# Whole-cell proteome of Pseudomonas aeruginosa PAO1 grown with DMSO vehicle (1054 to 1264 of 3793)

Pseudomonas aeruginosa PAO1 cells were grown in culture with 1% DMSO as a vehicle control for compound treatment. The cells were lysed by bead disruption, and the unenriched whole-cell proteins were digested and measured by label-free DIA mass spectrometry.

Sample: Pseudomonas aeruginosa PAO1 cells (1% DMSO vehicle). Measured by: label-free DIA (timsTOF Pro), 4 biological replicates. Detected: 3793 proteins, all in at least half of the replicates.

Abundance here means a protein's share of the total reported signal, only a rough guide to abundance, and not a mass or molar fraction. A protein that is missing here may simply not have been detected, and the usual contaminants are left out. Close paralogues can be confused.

symbol	protein_name	share (%)
argF	Ornithine carbamoyltransferase, anabolic	0.019
PA0938	Chain-length determining protein	0.019
PA0558	Methyltransferase type 11 domain-containing protein	0.019
mexI	Probable Resistance-Nodulation-Cell Division (RND) efflux transporter	0.019
spuF	Spermidine/putrescine import ATP-binding protein PotA	0.019
hisC2	Histidinol-phosphate aminotransferase 2	0.019
PA5004	Probable glycosyl transferase	0.019
PA0961	Probable cold-shock protein	0.019
PA4440	Thioesterase domain-containing protein	0.019
ambC	AmbC	0.019
PA2378	Probable aldehyde dehydrogenase	0.019
PA3865	Probable amino acid binding protein	0.019
ratA	Ribosome association toxin RatA	0.019
waaG	UDP-glucose:(Heptosyl) LPS alpha 1,3-glucosyltransferase WaaG	0.019
PA1293	Strictosidine synthase conserved region domain-containing protein	0.019
flgK	Flagellar hook-associated protein 1	0.019
rsaL	Regulatory protein RsaL	0.019
PA2345	FAD/NAD(P)-binding domain-containing protein	0.019
fimW	Cyclic-di-GMP receptor FimW	0.019
rhlR	HTH-type quorum-sensing regulator RhlR	0.019
PA0946	DUF2066 domain-containing protein	0.019
PA5225	UPF0149 protein PA5225	0.019
PA4785	Probable acyl-CoA thiolase	0.019
PA4709	Probable hemin degrading factor	0.019
hisB	Imidazoleglycerol-phosphate dehydratase	0.019
PA4132	HTH gntR-type domain-containing protein	0.019
PA1244	LasR-specific antiactivator QslA domain-containing protein	0.019
minC	Probable septum site-determining protein MinC	0.019
PA4916	Nudix hydrolase domain-containing protein	0.019
astA	Arginine N-succinyltransferase subunit alpha	0.019
PA2114	Probable major facilitator superfamily (MFS) transporter	0.019
cheR1	Chemotaxis protein methyltransferase 1	0.019
PA1550	FixH family protein	0.019
PA0115	N-acetyltransferase domain-containing protein	0.019
nuoF	NADH-quinone oxidoreductase subunit F	0.019
thiO	Glycine oxidase	0.019
trpD	Anthranilate phosphoribosyltransferase	0.019
PA5234	Probable oxidoreductase	0.019
PA3972	Probable acyl-CoA dehydrogenase	0.019
PA3356	GS catalytic domain-containing protein	0.019
ptsP	phosphoenolpyruvate--protein phosphotransferase	0.019
dsbC	Thiol:disulfide interchange protein	0.019
PA1047	Probable esterase	0.019
ppc	Phosphoenolpyruvate carboxylase	0.018
PA2734	Restriction endonuclease subunit S	0.018
pvdL	PvdL	0.018
PA4913	Amino acid binding protein	0.018
ribA	GTP cyclohydrolase-2	0.018
mexH	Probable Resistance-Nodulation-Cell Division (RND) efflux membrane fusion protein	0.018
PA0148	Adenine deaminase	0.018
dnaA	Chromosomal replication initiator protein DnaA	0.018
aer	Methyl-accepting chemotaxis protein Aer	0.018
fumC2	Fumarate hydratase class II 2	0.018
cysD	Sulfate adenylyltransferase subunit 2	0.018
thrH	Phosphoserine phosphatase ThrH	0.018
PA2826	Glutathione peroxidase	0.018
PA4017	Oxidoreductase	0.018
lpxB	Lipid-A-disaccharide synthase	0.018
PA3798	Probable aminotransferase	0.018
PA5291	Probable choline transporter	0.018
PA4735	DUF748 domain-containing protein	0.018
putP	Sodium/proline symporter	0.018
PA3688	Pilin assembly protein	0.018
pstS	Phosphate-binding protein PstS	0.018
pncB1	Nicotinate phosphoribosyltransferase 1	0.018
PA1530	Transmembrane protein	0.018
spdH	Spermidine dehydrogenase, SpdH	0.018
aroE	Shikimate dehydrogenase (NADP(+))	0.018
PA4115	AMP nucleosidase	0.018
PA0318	Fumarylacetoacetase-like C-terminal domain-containing protein	0.018
mutS	DNA mismatch repair protein MutS	0.018
PA1166	Dienelactone hydrolase domain-containing protein	0.018
trkA	Trk system potassium uptake protein TrkA	0.018
PA3289	3-isopropylmalate dehydratase	0.018
sltB1	Soluble lytic transglycosylase B	0.018
betA	Oxygen-dependent choline dehydrogenase	0.018
PA2983	Probable tolQ-type transport protein	0.018
PA4498	Probable metallopeptidase	0.018
PA0949	NAD(P)H dehydrogenase (quinone)	0.018
lpxA	Acyl-[acyl-carrier-protein]--UDP-N-acetylglucosamine O-acyltransferase	0.018
PA2410	Metal ABC transporter substrate-binding protein	0.018
metY	Homocysteine synthase	0.018
PA2972	7-methyl-GTP pyrophosphatase	0.018
PA3353	Pilus assembly protein PilZ	0.018
nuoL	NADH-quinone oxidoreductase subunit L	0.018
ccmE	Cytochrome c-type biogenesis protein CcmE	0.018
PA3455	Polyphosphate:AMP phosphotransferase	0.017
PA4475	CN hydrolase domain-containing protein	0.017
PA3539	UPF0246 protein PA3539	0.017
gmk	Guanylate kinase	0.017
fadD2	Long-chain-fatty-acid--CoA ligase	0.017
PA1215	AMP-dependent synthetase/ligase domain-containing protein	0.017
pcnB	Poly(A) polymerase I	0.017
pchD	Pyochelin synthase PchD	0.017
PA3046	DUF469 domain-containing protein	0.017
PA0315	DUF4399 domain-containing protein	0.017
cobN	Aerobic cobaltochelatase subunit CobN	0.017
PA3908	Immunity protein 52 domain-containing protein	0.017
algP	Transcriptional regulatory protein AlgP	0.017
gltB	Glutamate synthase large chain	0.017
PA3234	Probable sodium:solute symporter	0.017
PA1023	Probable short-chain dehydrogenase	0.017
betC	Choline sulfatase	0.017
PA3453	UPF0502 protein PA3453	0.017
speD	S-adenosylmethionine decarboxylase proenzyme	0.017
mnmA	tRNA-specific 2-thiouridylase MnmA	0.017
PA0329	UPF0339 protein PA0329	0.017
PA1304	Probable oligopeptidase	0.017
PA0372	Probable zinc protease	0.017
pppA	PppA	0.017
PA4636	Phospholipid/glycerol acyltransferase domain-containing protein	0.017
PA0502	Probable biotin biosynthesis protein bioH	0.017
PA2407	Probable adhesion protein	0.017
PA5545	C4-dicarboxylate ABC transporter	0.017
PA2555	Probable AMP-binding enzyme	0.017
engB	Probable GTP-binding protein EngB	0.017
coaX	Type III pantothenate kinase	0.017
pchE	Pyochelin synthetase PchE	0.017
PA1821	Probable enoyl-CoA hydratase/isomerase	0.017
thiE	Thiamine-phosphate synthase	0.017
fliM	Flagellar motor switch protein FliM	0.017
eagT6	Effector EagT6	0.017
PA1829	Aminoglycoside phosphotransferase domain-containing protein	0.017
purU1	Formyltetrahydrofolate deformylase	0.017
PA3797	CN hydrolase domain-containing protein	0.017
PA2223	Pesticin C-terminal domain-containing protein	0.017
PA0840	Probable oxidoreductase	0.017
proB	Glutamate 5-kinase	0.017
ldh	Leucine dehydrogenase	0.017
rpoN	RNA polymerase sigma-54 factor	0.017
PA2959	TatD family deoxyribonuclease	0.017
kynA	Tryptophan 2,3-dioxygenase	0.017
PA3983	CBS domain-containing protein	0.017
PA3602	Glutamate synthase domain-containing protein	0.017
pdxA	4-hydroxythreonine-4-phosphate dehydrogenase	0.017
PA5279	DUF484 family protein	0.017
sbcD	Nuclease SbcCD subunit D	0.017
PA0732	YkuD domain-containing protein	0.017
fadH1	2,4-dienoyl-CoA reductase FadH1	0.017
ftsX	Cell division protein FtsX	0.016
PA0496	Carboxyltransferase domain-containing protein	0.016
PA1205	Putative quercetin 2,3-dioxygenase PA1205	0.016
PA3566	ABM domain-containing protein	0.016
ppgL	Periplasmic gluconolactonase, PpgL	0.016
PA0236	Probable transcriptional regulator	0.016
uvrB	UvrABC system protein B	0.016
algH	UPF0301 protein AlgH	0.016
dsbG	Thiol:disulfide interchange protein DsbG	0.016
PA3173	Probable short-chain dehydrogenase	0.016
nadK	NAD kinase	0.016
PA0586	SpoVR family protein	0.016
oprM	Outer membrane protein OprM	0.016
opgH	Glucans biosynthesis glucosyltransferase H	0.016
metH	Methionine synthase	0.016
coaC	Coenzyme A biosynthesis bifunctional protein CoaBC	0.016
PA3196	Uncharacterized protein	0.016
PA5139	Solute-binding protein family 3/N-terminal domain-containing protein	0.016
PA3664	ArsC family reductase	0.016
PA2402	Probable non-ribosomal peptide synthetase	0.016
fleN	Antiactivator FleN	0.016
PA3317	Outer membrane lipoprotein	0.016
PA5075	Probable permease of ABC transporter	0.016
queA	S-adenosylmethionine:tRNA ribosyltransferase-isomerase	0.016
PA3804	HTH cro/C1-type domain-containing protein	0.016
mtnB	Methylthioribulose-1-phosphate dehydratase	0.016
PA4441	DUF1043 family protein	0.016
pyrD	Dihydroorotate dehydrogenase (quinone)	0.016
lpxD	UDP-3-O-acylglucosamine N-acyltransferase	0.016
secF	Protein translocase subunit SecF	0.016
PA4841	Uncharacterized Nudix hydrolase PA4841	0.016
bolA	Morphogene protein BolA	0.016
PA0747	Probable aldehyde dehydrogenase	0.016
PA5481	Uncharacterized protein PA5481	0.016
rbsR	Ribose operon repressor RbsR	0.016
PA5459	Methyltransferase type 11 domain-containing protein	0.016
folC	Folylpolyglutamate synthetase	0.016
pctA	Methyl-accepting chemotaxis protein PctA	0.016
PA4793	DUF4136 domain-containing protein	0.016
PA1307	Glutamine amidotransferase type-2 domain-containing protein	0.016
PA1463	CheW-like domain-containing protein	0.016
PA2119	Alcohol dehydrogenase (Zn-dependent)	0.016
PA2066	DUF218 domain-containing protein	0.016
dnaE	DNA polymerase III subunit alpha	0.016
PA1160	Uncharacterized protein	0.016
PA3858	Probable amino acid-binding protein	0.016
fimL	Scaffold protein FimL	0.016
ptsH	Phosphocarrier protein HPr	0.016
dctD	C4-dicarboxylate transport transcriptional regulatory protein DctD	0.015
metE	5-methyltetrahydropteroyltriglutamate--homocysteine methyltransferase	0.015
PA2864	DoxX family protein	0.015
PA2631	Probable acetyl transferase	0.015
PA1766	ATP-grasp domain-containing protein	0.015
cpo	Chloroperoxidase	0.015
rlmH	Ribosomal RNA large subunit methyltransferase H	0.015
PA3992	Lytic murein transglycosylase	0.015
PA1005	Putative beta-barrel assembly-enhancing protease	0.015
der	GTPase Der	0.015
PA0270	Cupin 2 conserved barrel domain-containing protein	0.015
PA4918	Isochorismatase-like domain-containing protein	0.015
PA1752	2-dehydropantoate 2-reductase	0.015
relA	GTP pyrophosphokinase	0.015
chpA	histidine kinase	0.015
PA0494	Probable acyl-CoA carboxylase subunit	0.015
lasR	Transcriptional activator protein LasR	0.015
apt	Adenine phosphoribosyltransferase	0.015
PA4456	Probable ATP-binding component of ABC transporter	0.015
PA4656	TIGR01777 family protein	0.015
PA4961	Histidine kinase	0.015
ccpA	Cytochrome c551 peroxidase	0.015
trxB2	Thioredoxin reductase	0.015
PA1204	NAD(P)H-dependent FMN reductase PA1204	0.015